**Zea mays LOC103649953 Importin subunit alpha [A0A1D6MPN8]**

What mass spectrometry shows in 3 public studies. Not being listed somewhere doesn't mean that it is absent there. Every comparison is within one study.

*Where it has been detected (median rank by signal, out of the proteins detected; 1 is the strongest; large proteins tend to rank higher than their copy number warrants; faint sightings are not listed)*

• root: rank 620 of 3200 (2 studies, 600 to 630)
• leaf: rank 670 of 1500 (1 study)

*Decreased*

• low nitrogen (10% N) vs high nitrogen (100% N) — roots of popcorn inbred line P2 (high nitrogen use efficiency) at V6 stage — quantified only in P2 high N (n=3)
• low nitrogen (10% N) vs high nitrogen (100% N) — roots of popcorn inbred line L80 (low nitrogen use efficiency) at V6 stage — quantified only in L80 high N (n=3)